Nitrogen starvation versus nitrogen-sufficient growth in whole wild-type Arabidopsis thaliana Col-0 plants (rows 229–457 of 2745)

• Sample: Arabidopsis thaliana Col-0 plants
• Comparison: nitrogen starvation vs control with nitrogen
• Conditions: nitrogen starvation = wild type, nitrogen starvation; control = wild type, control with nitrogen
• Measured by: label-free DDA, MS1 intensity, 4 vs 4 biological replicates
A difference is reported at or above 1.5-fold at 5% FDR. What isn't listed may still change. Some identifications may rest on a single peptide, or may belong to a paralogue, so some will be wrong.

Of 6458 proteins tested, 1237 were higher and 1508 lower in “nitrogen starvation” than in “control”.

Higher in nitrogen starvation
• At5g59540, 1-aminocyclopropane-1-carboxylate oxidase homolog 12 [Q9LTH7]  8.5×, q=0.01
• APL3, Glucose-1-phosphate adenylyltransferase large subunit 3, chloroplastic [P55231]  8.5×, q=9e-05
• PABN1, Polyadenylate-binding protein 1 [Q93VI4]  8.4×, q=0.0004
• SCPL51, Serine carboxypeptidase-like 51 [Q67Y83]  8.4×, q=0.002
• At5g28830, Calcium-binding EF hand family protein [AT5G28830]  8.4×, q=0.01
• CML35, Probable calcium-binding protein CML35 [P30188]  8.4×, q=2e-05
• AIG2LD, AIG2-like protein D [A8MRP2]  8.2×, q=6e-06
• UGT79B8, UDP-glycosyltransferase 79B8 [O81010]  8.1×, q=2e-05
• At5g10630, Super Killer 7, Hsp70 subfamily B Suppressor 1 [AT5G10630]  8×, q=0.0003
• At3g27610, Nucleotidylyl transferase superfamily protein [AT3G27610]  7.8×, q=9e-06
• ABCC4, ABC transporter C family member 4 [Q7DM58]  7.6×, q=8e-05
• SWI3D, SWI/SNF complex subunit SWI3D [Q8VY05]  7.5×, q=0.001
• BAHD1, BAHD acyltransferase At5g47980 [Q9FI40]  7.3×, q=7e-08
• GSTU4, Glutathione S-transferase U4 [Q9ZW27]  7.3×, q=0.0001
• FER2, Ferritin-2, chloroplastic [Q9SRL5]  7.2×, q=0.003
• GSTU10, Glutathione S-transferase U10 [Q9CA57]  7.2×, q=0.0001
• SCPL20, Serine carboxypeptidase-like 20 [Q8L7B2]  7.1×, q=4e-06
• At4g19720, Glycosyl hydrolase family protein with chitinase insertion domain [AT4G19720]  6.8×, q=0.002
• At3g05500, REF/SRPP-like protein At3g05500 [Q9MA63]  6.8×, q=2e-05
• At3g25400, dCTP pyrophosphatase 1 [AT3G25400]  6.7×, q=6e-05
• TFCA, Tubulin-folding cofactor A [O04350]  6.7×, q=8e-05
• CSLD3, Cellulose synthase-like protein D3 [Q9M9M4]  6.7×, q=0.0005
• At3g50300, HXXXD-type acyl-transferase family protein [AT3G50300]  6.6×, q=8e-06
• CEP2, KDEL-tailed cysteine endopeptidase CEP2 [Q9STL4]  6.6×, q=2e-06
• BCAT6, Branched-chain-amino-acid aminotransferase 6 [Q9LPM9]  6.6×, q=9e-05
• SAG13, Senescence-associated protein 13 [Q9ZW18]  6.5×, q=0.003
• IQD14, Protein IQ-DOMAIN 14 [Q8LPG9]  6.4×, q=0.0008
• GLP9, Germin-like protein subfamily 1 member 8 [Q9LEA7]  6.2×, q=0.0002
• KTI1, Kunitz trypsin inhibitor 1 [Q39091]  6.1×, q=2e-05
• At1g06620, 1-aminocyclopropane-1-carboxylate oxidase homolog 1 [Q84MB3]  5.9×, q=2e-06
• At5g19140, (thale cress) hypothetical protein [AT5G19140]  5.9×, q=2e-07
• AAH, Allantoate deiminase [O49434]  5.8×, q=3e-06
• BGLU21, Beta-glucosidase 21 [Q9C525]  5.7×, q=0.0001
• WAP, WPP domain-associated protein [O64584]  5.7×, q=2e-05
• 4CL2, 4-coumarate--CoA ligase 2 [Q9S725]  5.7×, q=9e-07
• CORI3, Cystine lyase CORI3 [Q9SUR6]  5.7×, q=4e-06
• PAL2, Phenylalanine ammonia-lyase 2 [P45724]  5.6×, q=1e-07
• At1g72230, (thale cress) hypothetical protein [AT1G72230]  5.6×, q=7e-05
• MRN1, Marneral synthase [Q9FJV8]  5.6×, q=0.02
• REM1.4, Remorin 1.4 [Q9FFA5]  5.6×, q=6e-05
• At4g29700, Uncharacterized protein [AT4G29700]  5.6×, q=2e-07
• KIC, Calcium-binding protein KIC [Q9ZPX9]  5.5×, q=0.0007
• DOT2, SART-1 family protein DOT2 [Q9LFE0]  5.4×, q=6e-06
• HIT4, Protein HEAT INTOLERANT 4 [A2RVJ8]  5.4×, q=2e-05
• AT5G53820.1  5.4×, q=0.001
• At4g15390, HSR201 like protein [AT4G15390]  5.3×, q=7e-07
• LAMP1, Probable glutamate carboxypeptidase LAMP1 [Q7Y228]  5.3×, q=0.0002
• GCS2, Alpha-glucosidase 2 [Q84M89]  5.2×, q=0.002
• 4CL1, 4-coumarate--CoA ligase 1 [Q42524]  5.2×, q=1e-07
• GSTU25, Glutathione S-transferase U25 [Q9SHH7]  5.1×, q=3e-06
• RD21A, Cysteine proteinase RD21A [P43297]  5.1×, q=4e-08
• BGLU22, Beta-glucosidase 22 [Q9C8Y9]  5.1×, q=4e-06
• At1g60730, Probable aldo-keto reductase 5 [Q9ASZ9]  5.1×, q=1e-05
• BGLU23, Beta-glucosidase 23 [Q9SR37]  5.1×, q=2e-06
• TPR4, Topless-related protein 4 [Q27GK7]  5.1×, q=0.01
• At5g55860, WEB family protein At5g55860 [Q9LVQ4]  5×, q=0.003
• GSTU24, Glutathione S-transferase U24 [Q9SHH6]  5×, q=3e-06
• MSRB9, Peptide methionine sulfoxide reductase B9 [Q84JT6]  5×, q=0.002
• FAD-OXR, Berberine bridge enzyme-like 22 [Q9SUC6]  5×, q=6e-07
• PRA1F3, PRA1 family protein F3 [Q9LIC6]  5×, q=0.001
• JAL35, Jacalin-related lectin 35 [O04309]  4.9×, q=0.0002
• UGT72B3, UDP-glycosyltransferase 72B3 [Q9LNI1]  4.9×, q=9e-05
• LTPG16, Non-specific lipid transfer protein GPI-anchored 16 [Q94AX3]  4.9×, q=0.0008
• FER1, Ferritin-1, chloroplastic [Q39101]  4.9×, q=1e-06
• RDL5, Probable cysteine protease RDL5 [Q9SUS9]  4.9×, q=0.0003
• CHS, Chalcone synthase [P13114]  4.9×, q=3e-05
• At1g28680, COUMARIN SYNTHASE [AT1G28680]  4.8×, q=2e-06
• ATG4B, Cysteine protease ATG4b [Q9M1Y0]  4.8×, q=0.0006
• AGAL3, Alpha-galactosidase 3 [Q8VXZ7]  4.8×, q=3e-07
• At5g10770, Aspartyl protease family protein At5g10770 [Q8S9J6]  4.7×, q=3e-06
• At4g13860, RNA-binding (RRM/RBD/RNP motifs) family protein [AT4G13860]  4.7×, q=7e-06
• FC1, Ferrochelatase-1, chloroplastic/mitochondrial [P42043]  4.7×, q=0.0003
• ChlADR2, NADPH-dependent aldehyde reductase 2, chloroplastic [Q9SQR2]  4.7×, q=2e-05
• PAL4, Phenylalanine ammonia-lyase 4 [Q9SS45]  4.7×, q=1e-05
• FLA11, Fasciclin-like arabinogalactan protein 11 [Q8LEJ6]  4.7×, q=2e-05
• At1g06640, 1-aminocyclopropane-1-carboxylate oxidase homolog 2 [Q9C5K7]  4.6×, q=8e-06
• RD29A, Low-temperature-induced 78 kDa protein [Q06738]  4.6×, q=0.0002
• RST1, Protein RST1 [Q7XZF5]  4.5×, q=0.004
• At4g39680, SAP domain-containing protein [AT4G39680]  4.5×, q=0.0005
• At4g28940, Phosphorylase superfamily protein [AT4G28940]  4.5×, q=0.0004
• ABCG35, ABC transporter G family member 35 [Q7PC86]  4.4×, q=0.0001
• SYP122, Syntaxin-122 [Q9SVC2]  4.4×, q=0.002
• At4g35140, Transducin/WD40 repeat-like superfamily protein [AT4G35140]  4.4×, q=0.01
• ASE1, Amidophosphoribosyltransferase 1, chloroplastic [Q9SI61]  4.4×, q=2e-05
• At5g45020, AT5g45020/K21C13_21 [AT5G45020]  4.4×, q=0.0002
• At4g26220, Probable caffeoyl-CoA O-methyltransferase At4g26220 [Q9C5D7]  4.4×, q=3e-05
• LTPG2, Non-specific lipid transfer protein GPI-anchored 2 [Q9LZH5]  4.4×, q=0.02
• CYP705A12, Cytochrome P450 705A12 [Q9FH67]  4.4×, q=0.0009
• RBOHG, Putative respiratory burst oxidase homolog protein G [Q9SW17]  4.4×, q=0.0005
• UXS6, UDP-glucuronic acid decarboxylase 6 [Q9ZV36]  4.3×, q=0.0002

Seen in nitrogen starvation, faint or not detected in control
• NUDT2, Nudix hydrolase 2 [Q94B74]  4/4 replicates
• LACS3, Long chain acyl-CoA synthetase 3 [Q9C7W4]  4/4 replicates
• MBF1C, Multiprotein-bridging factor 1c [Q9LV58]  4/4 replicates
• At1g75040, Pathogenesis-related protein 5 [P28493]  4/4 replicates
• PERK4, Proline-rich receptor-like protein kinase PERK4 [Q9ZNQ8]  4/4 replicates
• RER2, Protein RETICULATA-RELATED 2, chloroplastic [Q9C9Z3]  4/4 replicates
• PEP6, Elicitor peptide 6 [Q9SIZ9]  4/4 replicates
• GOLS7, Galactinol synthase 7 [Q4PSY4]  4/4 replicates
• SCL13, Scarecrow-like protein 13 [Q9M0M5]  4/4 replicates
• DUR3, Urea-proton symporter DUR3 [F4KD71]  4/4 replicates
• At5g17280, (thale cress) hypothetical protein [AT5G17280]  4/4 replicates
• AT4G15020.2  4/4 replicates
• At3g05050, (thale cress) hypothetical protein [AT3G05050]  4/4 replicates
• GFAT1, Glutamine--fructose-6-phosphate aminotransferase [isomerizing] 1 [Q9LIP9]  4/4 replicates
• At1g12460, Probable LRR receptor-like serine/threonine-protein kinase At1g12460 [C0LGE4]  4/4 replicates
• JAL16, Jacalin-related lectin 16 [O80735]  4/4 replicates
• At1g31550, GDSL esterase/lipase At1g31550 [Q9C857]  4/4 replicates
• SUGTL4, Sugar transporter ERD6-like 1 [Q9SCW7]  4/4 replicates
• BIP3, Heat shock 70 kDa protein BIP3 [Q8H1B3]  4/4 replicates
• GOLS4, Galactinol synthase 4 [O22693]  4/4 replicates
• At4g33740, Myb-like protein X [AT4G33740]  4/4 replicates
• At4g25070, Caldesmon-like protein [AT4G25070]  4/4 replicates

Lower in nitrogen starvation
• TIC20-II, Protein TIC 20-II, chloroplastic [O82251]  11×, q=5e-05
• CPP1, Protein CHAPERONE-LIKE PROTEIN OF POR1, chloroplastic [Q9FN50]  11×, q=0.0002
• At1g15730, At1g15730/F7H2_7 [AT1G15730]  11×, q=2e-06
• At1g78850, EP1-like glycoprotein 3 [Q9ZVA4]  11×, q=3e-07
• AT1G03230.1, secreted aspartic protease 1  11×, q=4e-08
• rpoB, DNA-directed RNA polymerase subunit beta [P50546]  11×, q=6e-05
• At3g58660, (thale cress) hypothetical protein [AT3G58660]  11×, q=3e-06
• PME25, Probable pectinesterase/pectinesterase inhibitor 25 [Q94CB1]  10×, q=0.001
• At3g12080, embryo defective 2738 [AT3G12080]  10×, q=1e-06
• At4g12490, pEARLI1-like lipid transfer protein 2 [Q9SU34]  10×, q=0.0008
• UBP23, Ubiquitin carboxyl-terminal hydrolase 23 [Q9FPS4]  10×, q=0.0006
• DXS, 1-deoxy-D-xylulose-5-phosphate synthase, chloroplastic [Q38854]  9.9×, q=2e-06
• REC3, Protein REDUCED CHLOROPLAST COVERAGE 3 [F4HZK4]  9.9×, q=6e-06
• At1g30680, Twinkle homolog protein, chloroplastic/mitochondrial [B5X582]  9.9×, q=0.0002
• NAGS1, Probable amino-acid acetyltransferase NAGS1, chloroplastic [Q84JF4]  9.8×, q=7e-05
• RH47, DEAD-box ATP-dependent RNA helicase 47, mitochondrial [Q8W4E1]  9.7×, q=2e-05
• APUM24, Pumilio homolog 24 [Q9LRZ3]  9.6×, q=3e-06
• At4g25730, tRNA methyltransferase 7b [AT4G25730]  9.5×, q=0.01
• AT5G50310.1  9.5×, q=1e-05
• At5g08650, Translation factor GUF1 homolog, chloroplastic [Q9FNM5]  9.5×, q=1e-05
• HEXO3, Beta-hexosaminidase 3 [Q8L7S6]  9.4×, q=3e-06
• STY46, Serine/threonine-protein kinase STY46 [F4JTP5]  9.4×, q=2e-06
• APG3, Peptide chain release factor APG3, chloroplastic [Q8RX79]  9.4×, q=6e-06
• ACA4, Calcium-transporting ATPase 4, plasma membrane-type [O22218]  9.4×, q=0.001
• AGP30, Non-classical arabinogalactan protein 30 [P93013]  9.3×, q=0.0001
• MEE40, Pentatricopeptide repeat-containing protein At3g53700, chloroplastic [Q9LFF1]  9.3×, q=6e-05
• BGAL5, Beta-galactosidase 5 [Q9MAJ7]  9.3×, q=0.0001
• THO2, THO complex subunit 2 [F4IAT2]  9.1×, q=0.003
• MIOX2, Inositol oxygenase 2 [O82200]  9×, q=3e-05
• CRD, 12S seed storage protein CRD [Q9ZWA9]  9×, q=0.008
• At3g48200, Transmembrane protein [AT3G48200]  9×, q=0.0002
• GASA4, Gibberellin-regulated protein 4 [P46690]  9×, q=0.002
• BOP1, Ribosome biogenesis protein BOP1 homolog [F4IH25]  8.9×, q=0.003
• RH52, DEAD-box ATP-dependent RNA helicase 52 [Q9M2F9]  8.9×, q=2e-05
• RH50, DEAD-box ATP-dependent RNA helicase 50 [Q8GUG7]  8.8×, q=1e-05
• DVR, Divinyl chlorophyllide a 8-vinyl-reductase, chloroplastic [Q1H537]  8.8×, q=2e-06
• OBGL, GTP-binding protein OBGC, chloroplastic [Q8L7L0]  8.7×, q=2e-06
• BRIX1-2, Ribosome biogenesis protein BRX1 homolog 2 [Q9C928]  8.7×, q=8e-05
• DGR1, Protein DUF642 L-GALACTONO-1,4-LACTONE-RESPONSIVE GENE 1 [Q9SSB7]  8.7×, q=0.0004
• PAP8, Probable plastid-lipid-associated protein 8, chloroplastic [Q941D3]  8.7×, q=0.0002
• FLN2, Fructokinase-like 2, chloroplastic [F4I0K2]  8.6×, q=3e-06
• HEMA1, Glutamyl-tRNA reductase 1, chloroplastic [P42804]  8.6×, q=2e-05
• PER31, Peroxidase 31 [Q9LHA7]  8.5×, q=1e-06
• GYRA, DNA gyrase subunit A, chloroplastic/mitochondrial [Q9CAF6]  8.3×, q=1e-06
• MENB, 1,4-dihydroxy-2-naphthoyl-CoA synthase, peroxisomal [Q8GYN9]  8.3×, q=2e-06
• At1g33600, Leucine-rich repeat (LRR) family protein [AT1G33600]  8.2×, q=0.0007
• AUG7, AUGMIN subunit 7 [Q0WTP1]  8.2×, q=0.005
• MAP1B, Methionine aminopeptidase 1B, chloroplastic [Q9FV52]  8.2×, q=0.0007
• SBT2.3, Subtilisin-like protease SBT2.3 [Q9FI12]  8.2×, q=2e-07
• XYL1, Alpha-xylosidase 1 [Q9S7Y7]  8.1×, q=1e-06
• RH7, DEAD-box ATP-dependent RNA helicase 7 [Q39189]  8.1×, q=7e-05
• At4g36390, CDK5RAP1-like protein [Q8H0V1]  8×, q=2e-06
• AT3G52500.1  8×, q=2e-06
• RH39, DEAD-box ATP-dependent RNA helicase 39 [Q56X76]  8×, q=8e-07
• PYG7, Tetratricopeptide repeat domain-containing protein PYG7, chloroplastic [B9DHG0]  7.8×, q=0.0001
• At1g04190, tetratricopeptide repeat 3 [AT1G04190]  7.8×, q=4e-05
• At5g51880, Fe2OG dioxygenase domain-containing protein [AT5G51880]  7.8×, q=0.001
• DEK2, DEK domain-containing chromatin-associated protein 2 [Q84JB7]  7.7×, q=2e-06
• PTAC2, Pentatricopeptide repeat-containing protein At1g74850, chloroplastic [Q9S7Q2]  7.7×, q=2e-06
• TIC20-V, Protein TIC 20-v, chloroplastic [Q9FM67]  7.7×, q=0.002
• AT5G40490.1, RNA-binding glycine-rich protein D5  7.6×, q=0.0002
• At2g37990, Ribosome biogenesis regulatory protein homolog [Q9SH88]  7.6×, q=0.0002
• PRDA1, Protein PEP-RELATED DEVELOPMENT ARRESTED 1, chloroplastic [Q1H5E9]  7.5×, q=0.0002
• At1g14300, Protein HGH1 homolog [AT1G14300]  7.5×, q=0.0008
• G6PD3, Glucose-6-phosphate 1-dehydrogenase 3, chloroplastic [Q8L743]  7.5×, q=0.004
• DGR2, Protein DUF642 L-GALACTONO-1,4-LACTONE-RESPONSIVE GENE 2 [Q94F20]  7.5×, q=2e-06
• AHASS1, Acetolactate synthase small subunit 1, chloroplastic [Q93YZ7]  7.5×, q=5e-08
• PRS3, Ribose-phosphate pyrophosphokinase 3, chloroplastic [Q93Z66]  7.4×, q=0.008
• At5g37030, P-loop containing nucleoside triphosphate hydrolases superfamily protein [AT5G37030]  7.3×, q=0.004
• At3g20680, (thale cress) hypothetical protein [AT3G20680]  7.3×, q=0.004
• At1g02150, Pentatricopeptide repeat-containing protein At1g02150 [Q8LPS6]  7.3×, q=1e-07
• MIP3, Sec1 family domain-containing protein MIP3 [F4IP69]  7.3×, q=0.003
• At4g37090, Uncharacterized protein [AT4G37090]  7.2×, q=2e-05
• PP7, Serine/threonine-protein phosphatase 7 [Q9FN02]  7.2×, q=5e-06
• At3g11710, Lysine--tRNA ligase, cytoplasmic [Q9ZPI1]  7.2×, q=3e-07
• FBL19, Putative F-box/LRR-repeat protein 19 [Q9M096]  7.2×, q=0.005
• At1g62780, Dimethylallyl, adenosine tRNA methylthiotransferase [AT1G62780]  7.2×, q=5e-06
• At3g07670, Rubisco methyltransferase family protein [AT3G07670]  7.2×, q=5e-05
• ALKBH1A, DNA N(6)-methyladenine demethylase ALKBH1A [Q9SA98]  7.2×, q=0.0002
• THI1, Thiamine thiazole synthase, chloroplastic [Q38814]  7.2×, q=3e-05
• At4g01037, Protein WHAT'S THIS FACTOR 1 homolog, chloroplastic [A0MFS5]  7.1×, q=6e-07
• GLP1, Germin-like protein subfamily 3 member 1 [P94040]  7.1×, q=9e-06
• At2g20490, H/ACA ribonucleoprotein complex subunit 3-like protein [Q93XX8]  7.1×, q=4e-06
• RS2Z33, Serine/arginine-rich splicing factor RS2Z33 [Q8VYA5]  7×, q=0.01
• At1g33590, Leucine-rich repeat (LRR) family protein [AT1G33590]  7×, q=2e-06
• At4g22380, H/ACA ribonucleoprotein complex subunit 2 [AT4G22380]  6.9×, q=0.0002
• EIF4B1, Eukaryotic translation initiation factor 4B1 [Q9LIN5]  6.9×, q=0.0002
• TIC62, Protein TIC 62, chloroplastic [Q8H0U5]  6.9×, q=0.0002
• FLN1, Fructokinase-like 1, chloroplastic [Q9M394]  6.9×, q=3e-06
• CWINV1, Beta-fructofuranosidase, insoluble isoenzyme CWINV1 [Q43866]  6.9×, q=4e-06
• EMB506, Ankyrin repeat domain-containing protein EMB506, chloroplastic [Q9SQK3]  6.9×, q=7e-05

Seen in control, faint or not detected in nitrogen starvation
• At5g01670, At5g01670 [AT5G01670]  4/4 replicates
• AT5G48240.3  4/4 replicates
• LCY1, Lycopene beta cyclase, chloroplastic [Q38933]  4/4 replicates
• AT4G05440.1, embryo sac development arrest 35, BICELLULAR POLLEN 1  4/4 replicates
• At5g08400, Uncharacterized protein [AT5G08400]  4/4 replicates
• gpmA1, 2,3-bisphosphoglycerate-dependent phosphoglycerate mutase 1 [Q9LM13]  4/4 replicates
• At2g44090, Ankyrin repeat family protein [AT2G44090]  4/4 replicates
• AT5G53920.1, protein methyltransferase A  4/4 replicates
• At1g14205, Ribosomal L18p/L5e family protein [AT1G14205]  4/4 replicates
• SR1IP1, BTB/POZ domain-containing protein SR1IP1 [Q66GP0]  4/4 replicates
• ABCF5, ABC transporter F family member 5 [Q9LV93]  4/4 replicates
• PCMP-H81, Pentatricopeptide repeat-containing protein At3g57430, chloroplastic [Q7Y211]  4/4 replicates
• At3g29130, KxDL motif protein [AT3G29130]  4/4 replicates
• CFM2, CRM-domain containing factor CFM2, chloroplastic [Q8L7C2]  4/4 replicates
• At1g53120, RNA-binding S4 domain-containing protein [AT1G53120]  4/4 replicates
• DJ1C, Protein DJ-1 homolog C [Q8VY09]  4/4 replicates
• EGY2, Probable zinc metalloprotease EGY2, chloroplastic [Q9FFK3]  4/4 replicates
• RID3, Protein ROOT INITIATION DEFECTIVE 3 [Q9M3B4]  4/4 replicates
• At3g47610, (thale cress) hypothetical protein [AT3G47610]  4/4 replicates
• At3g19440, RNA pseudouridine synthase 4, mitochondrial [Q9LT72]  4/4 replicates
• JAC1, J domain-containing protein required for chloroplast accumulation response 1 [Q9C9Q4]  4/4 replicates
• ERF113, Ethylene-responsive transcription factor ERF113 [Q9LYU3]  4/4 replicates
• FPG1, Formamidopyrimidine-DNA glycosylase [O80358]  4/4 replicates
• At1g64500, F1N19.7 [AT1G64500]  4/4 replicates
• At3g11620, Alpha/beta-Hydrolases superfamily protein [AT3G11620]  4/4 replicates
• PCMP-A2, Pentatricopeptide repeat-containing protein At4g18520, chloroplastic [Q0WNP3]  4/4 replicates